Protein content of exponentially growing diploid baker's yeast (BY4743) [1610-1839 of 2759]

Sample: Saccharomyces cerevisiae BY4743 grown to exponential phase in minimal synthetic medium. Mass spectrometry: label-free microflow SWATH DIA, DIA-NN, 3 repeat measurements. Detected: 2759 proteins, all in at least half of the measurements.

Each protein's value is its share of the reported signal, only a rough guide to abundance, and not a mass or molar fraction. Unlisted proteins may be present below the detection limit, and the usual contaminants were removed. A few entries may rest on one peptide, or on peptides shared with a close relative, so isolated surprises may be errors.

U1 SNP1-associating protein 1 (USA1): 70 ppm; Processing of GAS1 and ALP protein 2 (PGA2): 70 ppm; 4-hydroxy-4-methyl-2-oxoglutarate aldolase (YER010C): 70 ppm; Mevalonate kinase (ERG12): 70 ppm; SAGA complex/transcription factor TFIID complex subunit TAF9 (TAF9): 70 ppm; Small nuclear ribonucleoprotein-associated protein B (SMB1): 70 ppm; Protein KTI12 (KTI12): 70 ppm; Nucleoporin NUP82 (NUP82): 70 ppm; Protein SDS23 (SDS23): 70 ppm; Pre-rRNA-processing protein PNO1 (PNO1): 70 ppm.
Nucleotide exchange factor SIL1 (SIL1): 70 ppm; Transcription initiation factor IIF subunit alpha (TFG1): 70 ppm; Mitochondrial dicarboxylate transporter (DIC1): 70 ppm; Proteasome component ECM29 (ECM29): 69 ppm; Protein PAL1 (PAL1): 69 ppm; MAP-homologous protein 1 (MHP1): 69 ppm; SAGA complex subunit SUS1 (SUS1): 69 ppm; Large ribosomal subunit protein bL19m (IMG1): 69 ppm; DNA ligase 1 (CDC9): 68 ppm; GTPase-activating protein GYP5 (GYP5): 68 ppm.
Endopolyphosphatase (PPN1): 68 ppm; Protein ECM19 (ECM19): 68 ppm; SNF1 protein kinase subunit beta-3 (GAL83): 68 ppm; Serine/threonine-protein kinase STE20 (STE20): 68 ppm; GPN-loop GTPase 1 (NPA3): 68 ppm; Class E vacuolar protein-sorting machinery protein HSE1 (HSE1): 68 ppm; Protein transport protein SEC22 (SEC22): 68 ppm; Protein WHI3 (WHI3): 68 ppm; Protein ATP12, mitochondrial (ATP12): 68 ppm, detected in 2 of 3; Something about silencing protein 10 (SAS10): 68 ppm.
Uroporphyrinogen-III C-methyltransferase (MET1): 67 ppm; Phospholipid-transporting ATPase accessory subunit LEM3 (LEM3): 67 ppm; Transcription initiation factor IIA subunit 2 (TOA2): 67 ppm; DNA-directed RNA polymerase III subunit RPC4 (RPC53): 67 ppm; Pyridoxamine 5'-phosphate oxidase homolog (YPR172W): 67 ppm; cAMP-dependent protein kinase type 3 (TPK3/TPK1/TPK2): 67 ppm; ATP-dependent RNA helicase DBP8 (DBP8): 67 ppm; UBX domain-containing protein 5 (UBX5): 67 ppm; Signal recognition particle subunit SRP21 (SRP21): 67 ppm; COMPASS component SDC1 (SDC1): 67 ppm.
Casein kinase II subunit alpha (CKA1): 67 ppm; DNA-directed RNA polymerase II subunit RPB9 (RPB9): 67 ppm; mRNA-decapping enzyme subunit 1 (DCP1): 67 ppm; U3 small nucleolar RNA-associated protein 15 (UTP15): 67 ppm; Partitioning protein REP2 (REP2): 67 ppm; NET1-associated nuclear protein 1 (NAN1): 67 ppm; Probable phosphoglycerate mutase PMU1 (PMU1): 66 ppm; Uncharacterized protein YGL082W (YGL082W): 66 ppm; Altered inheritance of mitochondria protein 18, mitochondrial (AIM18): 66 ppm; 3-ketodihydrosphingosine reductase TSC10 (TSC10): 66 ppm.
Zinc-regulated GTPase metalloprotein activator 1 (ZNG1): 66 ppm; Large ribosomal subunit protein eL37B (RPL37B): 66 ppm; Poly(A) ribonuclease POP2 (POP2): 66 ppm; DNA-directed RNA polymerase III subunit RPC5 (RPC37): 66 ppm; SWI5-dependent HO expression protein 2 (SHE2): 66 ppm; Chromatin structure-remodeling complex protein RSC6 (RSC6): 66 ppm; Protein SGT1 (SGT1): 66 ppm; Hexose transporter HXT13 (HXT13/HXT15/HXT6/…): 66 ppm; Transposon Ty1-BL Gag polyprotein (TY1A-BL/TY1B-MR1/TY1A-MR1/…): 65 ppm; Small ribosomal subunit protein uS2B (RPS0B): 65 ppm.
Chromatin-remodeling ATPase INO80 (INO80): 65 ppm; Protein disulfide-isomerase MPD1 (MPD1): 64 ppm; Protein kinase C-like 1 (PKC1): 64 ppm; Protein PTI1 (PTI1): 64 ppm; Mitochondrial intermembrane space import and assembly protein 40 (MIA40): 64 ppm; Probable ATP-dependent RNA helicase DHR2 (DHR2): 64 ppm; Transcription initiation factor IIB (SUA7): 64 ppm; GTP-binding protein GTR2 (GTR2): 64 ppm; Serine/threonine-protein kinase AKL1 (AKL1): 64 ppm; Ribosome biogenesis protein NSA1 (NSA1): 64 ppm.
60S ribosomal subunit assembly/export protein LOC1 (LOC1): 63 ppm; GTPase-activating protein BEM2/IPL2 (BEM2): 63 ppm; tRNA-dihydrouridine(47) synthase [NAD(P)(+)] (DUS3): 63 ppm; Ubiquitin carboxyl-terminal hydrolase 14 (UBP14): 63 ppm; DNA-directed RNA polymerase I subunit RPA12 (RPA12): 63 ppm; Protein phosphatase PP2A regulatory subunit B (CDC55): 63 ppm; 27S pre-rRNA (guanosine(2922)-2'-O)-methyltransferase (SPB1): 63 ppm; U3 small nucleolar RNA-associated protein 7 (UTP7): 63 ppm; Vacuolar protein sorting-associated protein 17 (VPS17): 63 ppm; Protein MSN5 (MSN5): 63 ppm.
Heat shock protein 42 (HSP42): 62 ppm; Essential for maintenance of the cell wall protein 1 (EMW1): 62 ppm; RNA-binding protein NAB6 (NAB6): 62 ppm; Cytochrome c oxidase subunit 1 (COX1): 62 ppm; Exosome complex component RRP43 (RRP43): 62 ppm; Chromatin structure-remodeling complex protein RSC58 (RSC58): 62 ppm; Alpha1-proteinase inhibitor-degradation deficient protein 37 (ADD37): 62 ppm; Apurinic-apyrimidinic endonuclease 1 (APN1): 62 ppm; Ubiquitin-conjugating enzyme E2-34 kDa (CDC34): 62 ppm; Histone deacetylase HOS3 (HOS3): 62 ppm.
Protein BFR2 (BFR2): 62 ppm; Translation machinery-associated protein 64 (TMA64): 61 ppm; Cell wall mannoprotein PST1 (PST1): 61 ppm; Sphingoid long chain base kinase 4 (LCB4): 61 ppm; Mannan endo-1,6-alpha-mannosidase DFG5 (DFG5): 61 ppm; Large ribosomal subunit protein mL50 (MRPL13): 61 ppm; Uncharacterized WD repeat-containing protein YNL035C (YNL035C): 61 ppm; Binder of USO1 and GRH1 protein 1 (BUG1): 61 ppm; HSP70 co-chaperone SNL1 (SNL1): 61 ppm; Protein FMP16, mitochondrial (FMP16): 60 ppm.
Mitochondrial import receptor subunit TOM7 (TOM7): 60 ppm; ATPase family gene 2 protein (AFG2): 60 ppm; Putative guanine nucleotide-exchange factor SED4 (SED4): 60 ppm; Translation machinery-associated protein 16 (TMA16): 60 ppm; Small ribosomal subunit protein mS43 (MRP1): 60 ppm; Phosphatidylinositol 4,5-bisphosphate-binding protein SLM1 (SLM1): 60 ppm; Serine/threonine-protein kinase TDA1 (TDA1): 60 ppm; Thiamine biosynthetic bifunctional enzyme (THI6): 60 ppm; GID complex subunit 1 (VID30): 59 ppm; Heat shock protein SSC3, mitochondrial (ECM10): 59 ppm, detected in 2 of 3.
Probable 2-methylcitrate dehydratase (PDH1): 59 ppm; Phosphatidylglycerol/phosphatidylinositol transfer protein (NPC2): 59 ppm; Large ribosomal subunit protein uL1m (MRPL1): 59 ppm; NAD(+) kinase (UTR1): 59 ppm; 3-hydroxy-3-methylglutaryl-coenzyme A reductase 1 (HMG1): 59 ppm; Protein BCP1 (BCP1): 59 ppm; Chromatin structure-remodeling complex protein RSC3 (RSC3): 59 ppm; WD repeat-containing protein YMR102C (YMR102C): 59 ppm; Mannan endo-1,6-alpha-mannosidase DCW1 (DCW1): 59 ppm; DNA primase small subunit (PRI1): 59 ppm.
Translocation protein SEC66 (SEC66): 59 ppm; tRNA (guanine-N(7)-)-methyltransferase (TRM8): 59 ppm; Folic acid synthesis protein FOL1 (FOL1): 59 ppm; Protein transport protein SEC9 (SEC9): 58 ppm; Autophagy-related protein 27 (ATG27): 58 ppm; Antiviral helicase SKI2 (SKI2): 58 ppm; Phospholipid-transporting ATPase DNF1 (DNF1): 58 ppm; Replication factor C subunit 4 (RFC4): 58 ppm; Nucleoporin NUP100/NSP100 (NUP100): 58 ppm; RNA polymerase-associated protein CTR9 (CTR9): 58 ppm.
ATP synthase subunit delta, mitochondrial (ATP16): 58 ppm; Probable ATP-dependent kinase TDA10 (TDA10): 58 ppm; Peroxisomal membrane protein PEX14 (PEX14): 58 ppm; Actin-related protein 5 (ARP5): 58 ppm; Protein MUM3 (MUM3): 58 ppm; Ino eighty subunit 4 (IES4): 58 ppm; GTP-binding protein YPT10 (YPT10): 58 ppm; 6-phosphogluconolactonase-like protein 2 (SOL2/SOL1): 57 ppm; Assembly chaperone of RPL4 (ACL4): 57 ppm; Protein CMS1 (CMS1): 57 ppm.
Translation machinery-associated protein 10 (TMA10): 57 ppm; Anthranilate phosphoribosyltransferase (TRP4): 57 ppm; Uncharacterized protein YGR017W (YGR017W): 57 ppm; Golgi to ER traffic protein 2 (GET2): 57 ppm; Uncharacterized protein YER079W (YER079W): 56 ppm; Transcriptional repressor OPI1 (OPI1): 56 ppm; Mitochondrial intermembrane space cysteine motif-containing protein MIX14 (MIX14): 56 ppm; LSM complex subunit LSM7 (LSM7): 56 ppm; Trafficking protein particle complex subunit 31 (TRS31): 56 ppm; Nucleolar pre-ribosomal-associated protein 1 (URB1): 56 ppm.
DNA replication licensing factor MCM7 (MCM7): 56 ppm; Vacuolar zinc transporter COT1 (COT1): 56 ppm; Exosome complex component SKI6 (SKI6): 56 ppm; Eisosome protein SEG1 (SEG1): 56 ppm; Protein transport protein YIP1 (YIP1): 56 ppm; Phosphatidylinositol 4-kinase PIK1 (PIK1): 55 ppm; mRNA cleavage and polyadenylation factor CLP1 (CLP1): 55 ppm; Dol-P-Man:Man(7)GlcNAc(2)-PP-Dol alpha-1,6-mannosyltransferase (ALG12): 55 ppm; Protein CWH43 (CWH43): 55 ppm; Respiratory supercomplex factor 2, mitochondrial (RCF2): 55 ppm.
Glucan endo-1,3-beta-D-glucosidase 2 (ACF2): 55 ppm; Hexaprenyl pyrophosphate synthase, mitochondrial (COQ1): 55 ppm; Clathrin coat assembly protein AP180B (YAP1802): 55 ppm; Thiamine pyrophosphokinase (THI80): 55 ppm; Dolichyl-diphosphooligosaccharide--protein glycosyltransferase subunit SWP1 (SWP1): 55 ppm; Vacuolar protein sorting-associated protein 35 (VPS35): 55 ppm; CDC25-like phosphatase YCH1 (YCH1): 55 ppm; Uridine kinase (URK1): 54 ppm; Casein kinase II subunit beta' (CKB2): 54 ppm; Mediator of RNA polymerase II transcription subunit 20 (SRB2): 54 ppm.
Protein SLF1 (SLF1): 54 ppm; Probable NADPH:adrenodoxin oxidoreductase, mitochondrial (ARH1): 54 ppm; Pheromone receptor transcription factor (MCM1): 54 ppm; Pheromone-processing carboxypeptidase KEX1 (KEX1): 54 ppm; Syntaxin PEP12 (PEP12): 54 ppm; Putative tyrosine-protein phosphatase OCA1 (OCA1): 54 ppm; Regulator of ribosome biosynthesis (RRS1): 54 ppm; Nicotinamide/nicotinic acid mononucleotide adenylyltransferase 1 (NMA1): 54 ppm; Mannosyltransferase KTR6 (KTR6): 53 ppm; Protein DLS1 (DLS1): 53 ppm.
Protein SNQ2 (SNQ2): 53 ppm; Protein transport protein SBH2 (SBH2): 53 ppm; Suppressor of mar1-1 protein (SUM1): 53 ppm; Intrastrand cross-link recognition protein (IXR1): 53 ppm; Ubiquinone biosynthesis protein COQ9, mitochondrial (COQ9): 53 ppm; Alpha-1,3/1,6-mannosyltransferase ALG2 (ALG2): 53 ppm; Chromatin modification-related protein EAF3 (EAF3): 53 ppm; tRNA (guanine(37)-N(1))-methyltransferase (TRM5): 53 ppm; Down-regulator of invasive growth 1 (DIG1): 53 ppm; Mitochondrial glycine transporter YMC1 (YMC1): 53 ppm.
N-(5'-phosphoribosyl)anthranilate isomerase (TRP1): 52 ppm; DNA mismatch repair protein MSH2 (MSH2): 52 ppm; Probable alpha-1,6-mannosyltransferase MNN10 (MNN10): 52 ppm; mRNA-capping enzyme subunit alpha (CEG1): 52 ppm; Endoplasmic reticulum membrane protein complex subunit 10 (EMC10): 52 ppm; Chromatin structure-remodeling complex subunit RSC2 (RSC2): 52 ppm; COMPASS component SWD2 (SWD2): 52 ppm; Type 2A phosphatase activator TIP41 (TIP41): 52 ppm; Trans-aconitate 3-methyltransferase (TMT1): 52 ppm; Aminodeoxychorismate lyase (ABZ2): 52 ppm.
Structural maintenance of chromosomes protein 1 (SMC1): 52 ppm; DNA topoisomerase 1 (TOP1): 52 ppm; DNA replication licensing factor MCM6 (MCM6): 52 ppm; Uncharacterized protein YCR043C (YCR043C): 52 ppm; Protein transport protein BOS1 (BOS1): 52 ppm; Protease A inhibitor 3 (PAI3): 51 ppm; Glutathione hydrolase proenzyme (ECM38): 51 ppm; Transposon Ty2-DR2 Gag polyprotein (TY2A-DR2/TY2B-GR2/TY2A-B/…): 51 ppm; mRNA export factor GLE2 (GLE2): 51 ppm; Presequence protease, mitochondrial (CYM1): 51 ppm.
ADP-ribosylation factor GTPase-activating protein effector protein 2 (AGE2): 51 ppm; AP-3 complex subunit beta (APL6): 51 ppm; rRNA methyltransferase 1, mitochondrial (MRM1): 51 ppm; AP-3 complex subunit mu (APM3): 50 ppm; ER membrane protein complex subunit 5 (EMC5): 50 ppm; Uroporphyrinogen-III synthase (HEM4): 50 ppm; Succinate dehydrogenase [ubiquinone] cytochrome b subunit, mitochondrial (SDH3): 50 ppm; Deoxyribonuclease Tat-D (YBL055C): 50 ppm; BEM1-interacting protein 2 (BOI2): 50 ppm; RNA polymerase II subunit A C-terminal domain phosphatase (FCP1): 50 ppm.
Nucleoporin NUP1 (NUP1): 50 ppm; Serine palmitoyltransferase-regulating protein TSC3 (TSC3): 50 ppm; Protein SMY2 (SMY2): 49 ppm; Proteasome chaperone 1 (PBA1): 49 ppm; Prephenate dehydrogenase [NADP(+)] (TYR1): 49 ppm; DASH complex subunit DAD3 (DAD3): 49 ppm; Ceramide synthase subunit LIP1 (LIP1): 49 ppm; Protein MLF3 (MLF3): 49 ppm; Serine/threonine protein kinase KIN1 (KIN1): 49 ppm; Probable mannosyltransferase KTR4 (KTR4): 49 ppm.